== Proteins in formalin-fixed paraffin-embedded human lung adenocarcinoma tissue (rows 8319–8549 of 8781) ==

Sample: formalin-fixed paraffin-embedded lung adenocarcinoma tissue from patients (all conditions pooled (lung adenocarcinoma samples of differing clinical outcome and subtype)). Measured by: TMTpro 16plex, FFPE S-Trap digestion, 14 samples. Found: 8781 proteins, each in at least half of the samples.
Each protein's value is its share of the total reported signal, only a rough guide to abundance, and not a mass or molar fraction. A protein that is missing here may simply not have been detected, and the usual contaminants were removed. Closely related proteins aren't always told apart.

• TRPC4AP – Short transient receptor potential channel 4-associated protein: 1.4 ppm, seen in 10 of 14
• IQSEC2 – IQ motif and SEC7 domain-containing protein 2: 1.4 ppm, seen in 7 of 14
• IFT74 – Intraflagellar transport protein 74 homolog: 1.4 ppm, seen in 10 of 14
• POMT2 – Protein O-mannosyl-transferase 2: 1.4 ppm, seen in 7 of 14
• ZNHIT3 – Zinc finger HIT domain-containing protein 3: 1.4 ppm, seen in 11 of 14
• RELCH – RAB11-binding protein RELCH: 1.4 ppm
• PDE8A – High affinity cAMP-specific and IBMX-insensitive 3',5'-cyclic phosphodiesterase 8A: 1.4 ppm, seen in 10 of 14
• TMEM120B – Transmembrane protein 120B: 1.4 ppm, seen in 7 of 14
• ACTN3 – Alpha-actinin-3: 1.4 ppm
• ZC3H12C – Probable ribonuclease ZC3H12C: 1.4 ppm, seen in 7 of 14
• SRSF8 – Serine/arginine-rich splicing factor 8: 1.4 ppm, seen in 10 of 14
• HS6ST1 – Heparan-sulfate 6-O-sulfotransferase 1: 1.4 ppm, seen in 11 of 14
• PROM2 – Prominin-2: 1.4 ppm
• SLA – Src-like-adapter: 1.4 ppm, seen in 7 of 14
• SMCR8 – Guanine nucleotide exchange protein SMCR8: 1.4 ppm, seen in 7 of 14
• CHD6 – Chromodomain-helicase-DNA-binding protein 6: 1.4 ppm, seen in 7 of 14
• ADHFE1 – Hydroxyacid-oxoacid transhydrogenase, mitochondrial: 1.4 ppm, seen in 11 of 14
• C3AR1 – C3a anaphylatoxin chemotactic receptor: 1.4 ppm, seen in 10 of 14
• TRIM68 – E3 ubiquitin-protein ligase TRIM68: 1.4 ppm, seen in 10 of 14
• POTEKP – Putative beta-actin-like protein 3: 1.4 ppm
• CYB5R4 – Cytochrome b5 reductase 4: 1.4 ppm, seen in 7 of 14
• ARMC10 – Armadillo repeat-containing protein 10: 1.4 ppm, seen in 11 of 14
• RBP7 – Retinoid-binding protein 7: 1.4 ppm, seen in 7 of 14
• RTN4RL2 – Reticulon-4 receptor-like 2: 1.4 ppm
• TAF3 – Transcription initiation factor TFIID subunit 3: 1.4 ppm
• P4HA3 – Prolyl 4-hydroxylase subunit alpha-3: 1.4 ppm
• BLZF1 – Golgin-45: 1.4 ppm, seen in 7 of 14
• CALHM5 – Calcium homeostasis modulator protein 5: 1.4 ppm, seen in 11 of 14
• GPN3 – GPN-loop GTPase 3: 1.4 ppm
• ADIPOR1 – Adiponectin receptor protein 1: 1.4 ppm
• SPRYD3 – SPRY domain-containing protein 3: 1.4 ppm, seen in 11 of 14
• CPXM2 – Inactive carboxypeptidase-like protein X2: 1.4 ppm, seen in 7 of 14
• AGMAT – Guanidino acid hydrolase, mitochondrial: 1.4 ppm, seen in 11 of 14
• MBOAT1 – Membrane-bound glycerophospholipid O-acyltransferase 1: 1.4 ppm
• TASP1 – Threonine aspartase 1: 1.4 ppm, seen in 7 of 14
• ECHDC2 – Enoyl-CoA hydratase domain-containing protein 2, mitochondrial: 1.4 ppm, seen in 11 of 14
• TIAM1 – Rho guanine nucleotide exchange factor TIAM1: 1.4 ppm, seen in 11 of 14
• ZNF414 – Zinc finger protein 414: 1.4 ppm, seen in 10 of 14
• NCAPH2 – Condensin-2 complex subunit H2: 1.4 ppm, seen in 7 of 14
• A4GALT – Lactosylceramide 4-alpha-galactosyltransferase: 1.4 ppm
• MAGEA9 – Melanoma-associated antigen 9: 1.4 ppm, seen in 7 of 14
• ATP2A1 – Sarcoplasmic/endoplasmic reticulum calcium ATPase 1: 1.4 ppm, seen in 7 of 14
• DNAH5 – Dynein axonemal heavy chain 5: 1.4 ppm, seen in 11 of 14
• NEXN – Nexilin: 1.4 ppm, seen in 7 of 14
• CORO6 – Coronin-6: 1.4 ppm, seen in 7 of 14
• CEP350 – Centrosome-associated protein 350: 1.4 ppm, seen in 11 of 14
• CERCAM – Inactive glycosyltransferase 25 family member 3: 1.4 ppm, seen in 11 of 14
• ARHGAP39 – Rho GTPase-activating protein 39: 1.3 ppm, seen in 11 of 14
• CTSV – Cathepsin L2: 1.3 ppm, seen in 11 of 14
• CYP2U1 – Cytochrome P450 2U1: 1.3 ppm, seen in 10 of 14
• BTBD1 – BTB/POZ domain-containing protein 1: 1.3 ppm, seen in 11 of 14
• RPL3L – Ribosomal protein uL3-like: 1.3 ppm, seen in 7 of 14
• GUCY1A2 – Guanylate cyclase soluble subunit alpha-2: 1.3 ppm, seen in 11 of 14
• RABL2A – Rab-like protein 2A: 1.3 ppm, seen in 7 of 14
• DNAJC14 – DnaJ homolog subfamily C member 14: 1.3 ppm, seen in 11 of 14
• FMO1 – Flavin-containing monooxygenase 1: 1.3 ppm, seen in 7 of 14
• EFCAB14 – EF-hand calcium-binding domain-containing protein 14: 1.3 ppm
• FUOM – Fucose mutarotase: 1.3 ppm, seen in 10 of 14
• SEMA3F – Semaphorin-3F: 1.3 ppm
• GSTM5 – Glutathione S-transferase Mu 5: 1.3 ppm, seen in 7 of 14
• PCNX3 – Pecanex-like protein 3: 1.3 ppm, seen in 7 of 14
• MTURN – Maturin: 1.3 ppm
• WDR76 – WD repeat-containing protein 76: 1.3 ppm, seen in 11 of 14
• TRIM36 – E3 ubiquitin-protein ligase TRIM36: 1.3 ppm, seen in 7 of 14
• PHF12 – PHD finger protein 12: 1.3 ppm
• SP140L – Nuclear body protein SP140-like protein: 1.3 ppm
• VPS54 – Vacuolar protein sorting-associated protein 54: 1.3 ppm, seen in 11 of 14
• ZNF516 – Zinc finger protein 516: 1.3 ppm, seen in 10 of 14
• ZBTB7A – Zinc finger and BTB domain-containing protein 7A: 1.3 ppm
• MAPK8IP3 – C-Jun-amino-terminal kinase-interacting protein 3: 1.3 ppm, seen in 7 of 14
• MAFF – Transcription factor MafF: 1.3 ppm
• BEND3 – BEN domain-containing protein 3: 1.3 ppm, seen in 11 of 14
• TOR2A – Torsin-2A: 1.3 ppm
• SIRT7 – NAD-dependent protein deacetylase sirtuin-7: 1.3 ppm
• PCSK5 – Proprotein convertase subtilisin/kexin type 5: 1.3 ppm, seen in 7 of 14
• IGHV3-64 – Immunoglobulin heavy variable 3-64: 1.3 ppm, seen in 7 of 14
• ATP13A4 – Probable cation-transporting ATPase 13A4: 1.3 ppm, seen in 11 of 14
• SENP8 – Sentrin-specific protease 8: 1.3 ppm, seen in 11 of 14
• PEX5L – PEX5-related protein: 1.3 ppm, seen in 10 of 14
• RANBP3 – Ran-binding protein 3: 1.3 ppm, seen in 7 of 14
• RUNX2 – Runt-related transcription factor 2: 1.3 ppm, seen in 7 of 14
• F7 – Coagulation factor VII: 1.2 ppm
• SH3GL3 – Endophilin-A3: 1.2 ppm, seen in 10 of 14
• BCL9 – B-cell CLL/lymphoma 9 protein: 1.2 ppm, seen in 7 of 14
• ZFHX3 – Zinc finger homeobox protein 3: 1.2 ppm, seen in 7 of 14
• TMPRSS2 – Transmembrane protease serine 2: 1.2 ppm, seen in 7 of 14
• SYT17 – Synaptotagmin-17: 1.2 ppm, seen in 10 of 14
• FOLR3 – Folate receptor gamma: 1.2 ppm, seen in 7 of 14
• ZNF362 – Zinc finger protein 362: 1.2 ppm, seen in 11 of 14
• CCT6B – T-complex protein 1 subunit zeta-2: 1.2 ppm, seen in 7 of 14
• RNF135 – E3 ubiquitin-protein ligase RNF135: 1.2 ppm
• NTS – Neurotensin/neuromedin N: 1.2 ppm, seen in 10 of 14
• COL21A1 – Collagen alpha-1(XXI) chain: 1.2 ppm, seen in 7 of 14
• SGIP1 – SH3-containing GRB2-like protein 3-interacting protein 1: 1.2 ppm, seen in 7 of 14
• CUSTOS – Protein CUSTOS: 1.2 ppm, seen in 7 of 14
• CAB39L – Calcium-binding protein 39-like: 1.2 ppm
• KCNN3 – Small conductance calcium-activated potassium channel protein 3: 1.2 ppm
• NPRL3 – GATOR1 complex protein NPRL3: 1.2 ppm
• SLC35B3 – Adenosine 3'-phospho 5'-phosphosulfate transporter 2: 1.2 ppm, seen in 11 of 14
• CCDC92 – Coiled-coil domain-containing protein 92: 1.2 ppm, seen in 7 of 14
• ABHD13 – Protein ABHD13: 1.2 ppm, seen in 7 of 14
• CHN2 – Beta-chimaerin: 1.2 ppm, seen in 10 of 14
• SFTPC – Surfactant protein C: 1.2 ppm, seen in 10 of 14
• F13B – Coagulation factor XIII B chain: 1.2 ppm, seen in 11 of 14
• JMJD4 – 2-oxoglutarate and iron-dependent oxygenase JMJD4: 1.2 ppm
• ELAVL4 – ELAV-like protein 4: 1.2 ppm, seen in 10 of 14
• LATS1 – Serine/threonine-protein kinase LATS1: 1.2 ppm, seen in 7 of 14
• POTEF – POTE ankyrin domain family member F: 1.2 ppm
• CLN3 – Battenin: 1.2 ppm
• SESN1 – Sestrin-1: 1.2 ppm, seen in 11 of 14
• R3HDM1 – R3H domain-containing protein 1: 1.2 ppm
• CCDC126 – Coiled-coil domain-containing protein 126: 1.2 ppm, seen in 7 of 14
• LARP1B – La-related protein 1B: 1.2 ppm
• TRAF3 – TNF receptor-associated factor 3: 1.2 ppm, seen in 11 of 14
• C14orf93 – Uncharacterized protein C14orf93: 1.2 ppm, seen in 7 of 14
• CCDC69 – Coiled-coil domain-containing protein 69: 1.2 ppm, seen in 11 of 14
• CCP110 – Centriolar coiled-coil protein of 110 kDa: 1.2 ppm, seen in 10 of 14
• MFF – Mitochondrial fission factor: 1.2 ppm, seen in 10 of 14
• ZDHHC21 – Palmitoyltransferase ZDHHC21: 1.2 ppm, seen in 7 of 14
• KIRREL1 – Kin of IRRE-like protein 1: 1.2 ppm, seen in 7 of 14
• MREG – Melanoregulin: 1.2 ppm, seen in 11 of 14
• DLG4 – Disks large homolog 4: 1.2 ppm
• CCND3 – G1/S-specific cyclin-D3: 1.2 ppm, seen in 11 of 14
• AIG1 – Androgen-induced gene 1 protein: 1.2 ppm
• E4F1 – Transcription factor E4F1: 1.2 ppm, seen in 11 of 14
• CENPV – Centromere protein V: 1.2 ppm
• SIK2 – Serine/threonine-protein kinase SIK2: 1.2 ppm
• ENTR1 – Endosome-associated-trafficking regulator 1: 1.2 ppm, seen in 7 of 14
• TNRC6C – Trinucleotide repeat-containing gene 6C protein: 1.2 ppm, seen in 7 of 14
• MOSPD1 – Motile sperm domain-containing protein 1: 1.2 ppm, seen in 11 of 14
• C11orf52 – Uncharacterized protein C11orf52: 1.2 ppm
• DCP1B – mRNA-decapping enzyme 1B: 1.2 ppm, seen in 10 of 14
• HBZ – Hemoglobin subunit zeta: 1.1 ppm
• PGAM2 – Phosphoglycerate mutase 2: 1.1 ppm
• KLHL5 – Kelch-like protein 5: 1.1 ppm
• SLK – STE20-like serine/threonine-protein kinase: 1.1 ppm, seen in 7 of 14
• WHR1 – Winged helix repair factor 1: 1.1 ppm, seen in 10 of 14
• IGHV3-48 – Immunoglobulin heavy variable 3-48: 1.1 ppm, seen in 7 of 14
• NUDT22 – Uridine diphosphate glucose pyrophosphatase NUDT22: 1.1 ppm
• DIRAS2 – GTP-binding protein Di-Ras2: 1.1 ppm, seen in 10 of 14
• ECD – Protein ecdysoneless homolog: 1.1 ppm, seen in 7 of 14
• MOCS1 – Molybdenum cofactor biosynthesis protein 1: 1.1 ppm, seen in 11 of 14
• ZNF609 – Zinc finger protein 609: 1.1 ppm, seen in 7 of 14
• RALY – RNA-binding protein Raly: 1.1 ppm
• RNPEPL1 – Aminopeptidase RNPEPL1: 1.1 ppm, seen in 7 of 14
• PIAS2 – E3 SUMO-protein ligase PIAS2: 1.1 ppm, seen in 11 of 14
• PEX26 – Peroxisome assembly protein 26: 1.1 ppm, seen in 11 of 14
• ORMDL1 – ORM1-like protein 1: 1.1 ppm
• PPP1R12C – Protein phosphatase 1 regulatory subunit 12C: 1.1 ppm, seen in 7 of 14
• MST1R – Macrophage-stimulating protein receptor: 1.1 ppm, seen in 7 of 14
• SBNO2 – Protein strawberry notch homolog 2: 1.1 ppm
• MAPK12 – Mitogen-activated protein kinase 12: 1.1 ppm, seen in 7 of 14
• KATNAL1 – Katanin p60 ATPase-containing subunit A-like 1: 1.1 ppm, seen in 11 of 14
• KCTD21 – BTB/POZ domain-containing protein KCTD21: 1.1 ppm, seen in 10 of 14
• ATF6B – Cyclic AMP-dependent transcription factor ATF-6 beta: 1.1 ppm
• RTEL1 – Regulator of telomere elongation helicase 1: 1.1 ppm, seen in 7 of 14
• FBXL6 – F-box/LRR-repeat protein 6: 1.1 ppm, seen in 11 of 14
• RNF149 – E3 ubiquitin-protein ligase RNF149: 1.1 ppm
• CYSTM1 – Cysteine-rich and transmembrane domain-containing protein 1: 1.1 ppm, seen in 7 of 14
• NHSL1 – NHS-like protein 1: 1.1 ppm, seen in 10 of 14
• TGFBR2 – TGF-beta receptor type-2: 1.1 ppm, seen in 11 of 14
• FBXW9 – F-box/WD repeat-containing protein 9: 1.1 ppm
• UBE2E2 – Ubiquitin-conjugating enzyme E2 E2: 1.1 ppm, seen in 10 of 14
• TBC1D25 – TBC1 domain family member 25: 1.1 ppm, seen in 10 of 14
• NEK1 – Serine/threonine-protein kinase Nek1: 1.1 ppm, seen in 11 of 14
• MSL1 – Male-specific lethal 1 homolog: 1.1 ppm
• ZFP36L2 – mRNA decay activator protein ZFP36L2: 1.1 ppm, seen in 11 of 14
• MEX3D – RNA-binding protein MEX3D: 1.1 ppm, seen in 7 of 14
• DPP10 – Inactive dipeptidyl peptidase 10: 1.1 ppm, seen in 10 of 14
• AHSP – Alpha-hemoglobin-stabilizing protein: 1.1 ppm
• IGHV1-69D – Immunoglobulin heavy variable 1-69D: 1.1 ppm, seen in 7 of 14
• ZNF644 – Zinc finger protein 644: 1.1 ppm, seen in 10 of 14
• PTDSS2 – Phosphatidylserine synthase 2: 1.1 ppm
• MAN1C1 – Mannosyl-oligosaccharide 1,2-alpha-mannosidase IC: 1.1 ppm
• TCF7 – Transcription factor 7: 1.1 ppm, seen in 7 of 14
• RASSF8 – Ras association domain-containing protein 8: 1.1 ppm
• CLDN5 – Claudin-5: 1.1 ppm, seen in 7 of 14
• CDKN2A – Cyclin-dependent kinase inhibitor 2A: 1.1 ppm
• PRADC1 – Protease-associated domain-containing protein 1: 1.1 ppm, seen in 11 of 14
• PIPOX – Peroxisomal sarcosine oxidase: 1.1 ppm, seen in 10 of 14
• CACNB2 – Voltage-dependent L-type calcium channel subunit beta-2: 1.1 ppm, seen in 7 of 14
• ANKRD50 – Ankyrin repeat domain-containing protein 50: 1 ppm, seen in 7 of 14
• WIF1 – Wnt inhibitory factor 1: 1 ppm, seen in 7 of 14
• WWP1 – NEDD4-like E3 ubiquitin-protein ligase WWP1: 1 ppm, seen in 7 of 14
• SPOCK2 – Testican-2: 1 ppm, seen in 10 of 14
• FSTL3 – Follistatin-related protein 3: 1 ppm, seen in 7 of 14
• MON1A – Vacuolar fusion protein MON1 homolog A: 1 ppm, seen in 11 of 14
• ZNF595 – Zinc finger protein 595: 1 ppm, seen in 11 of 14
• APC – Adenomatous polyposis coli protein: 1 ppm, seen in 11 of 14
• FAM131B – Protein FAM131B: 1 ppm, seen in 7 of 14
• SLFN12L – Schlafen family member 12-like: 1 ppm, seen in 7 of 14
• FAM3D – Protein FAM3D: 1 ppm, seen in 7 of 14
• HAUS4 – HAUS augmin-like complex subunit 4: 1 ppm, seen in 7 of 14
• HGFAC – Hepatocyte growth factor activator serine protease: 1 ppm
• PGAP6 – Post-GPI attachment to proteins factor 6: 1 ppm
• ALKBH2 – DNA oxidative demethylase ALKBH2: 1 ppm
• GLDC – Glycine dehydrogenase (decarboxylating), mitochondrial: 0.99 ppm, seen in 11 of 14
• SPIRE1 – Protein spire homolog 1: 0.99 ppm, seen in 10 of 14
• IDNK – Probable gluconokinase: 0.99 ppm, seen in 11 of 14
• VPS13B – Intermembrane lipid transfer protein VPS13B: 0.99 ppm, seen in 10 of 14
• CKAP2 – Cytoskeleton-associated protein 2: 0.99 ppm, seen in 7 of 14
• TWNK – Twinkle mtDNA helicase: 0.99 ppm, seen in 7 of 14
• ALDH18A1 – Delta-1-pyrroline-5-carboxylate synthase: 0.99 ppm, seen in 11 of 14
• BTN3A2 – Butyrophilin subfamily 3 member A2: 0.98 ppm, seen in 10 of 14
• TENM4 – Teneurin-4: 0.98 ppm
• KDF1 – Keratinocyte differentiation factor 1: 0.98 ppm
• OPALIN – Opalin: 0.98 ppm
• BCL7B – B-cell CLL/lymphoma 7 protein family member B: 0.97 ppm, seen in 7 of 14
• FEM1A – Protein fem-1 homolog A: 0.97 ppm, seen in 11 of 14
• CSNK1E – Casein kinase I isoform epsilon: 0.97 ppm
• TNIP2 – TNFAIP3-interacting protein 2: 0.97 ppm, seen in 7 of 14
• SLC43A2 – Large neutral amino acids transporter small subunit 4: 0.96 ppm, seen in 10 of 14
• YEATS2 – YEATS domain-containing protein 2: 0.96 ppm
• CPNE6 – Copine-6: 0.96 ppm, seen in 7 of 14
• SCAPER – S phase cyclin A-associated protein in the endoplasmic reticulum: 0.96 ppm
• CDK10 – Cyclin-dependent kinase 10: 0.96 ppm
• SUCO – SUN domain-containing ossification factor: 0.95 ppm, seen in 11 of 14
• RBM23 – Probable RNA-binding protein 23: 0.95 ppm
• SRR – Serine racemase: 0.95 ppm
• TCOF1 – Treacle protein: 0.95 ppm, seen in 10 of 14
• MBL2 – Mannose-binding protein C: 0.95 ppm, seen in 7 of 14
• CC2D1A – Coiled-coil and C2 domain-containing protein 1A: 0.94 ppm, seen in 7 of 14
• ZWILCH – Protein zwilch homolog: 0.94 ppm, seen in 7 of 14
• CMTM4 – CKLF-like MARVEL transmembrane domain-containing protein 4: 0.94 ppm, seen in 10 of 14
• GFOD2 – Glucose-fructose oxidoreductase domain-containing protein 2: 0.94 ppm
• TPRN – Taperin: 0.94 ppm, seen in 7 of 14
• CTDSP2 – Carboxy-terminal domain RNA polymerase II polypeptide A small phosphatase 2: 0.94 ppm, seen in 10 of 14
• MYH10 – Myosin-10: 0.93 ppm
• WSB1 – WD repeat and SOCS box-containing protein 1: 0.93 ppm, seen in 7 of 14
• VEZF1 – Vascular endothelial zinc finger 1: 0.93 ppm, seen in 11 of 14
• SENP6 – Sentrin-specific protease 6: 0.93 ppm, seen in 7 of 14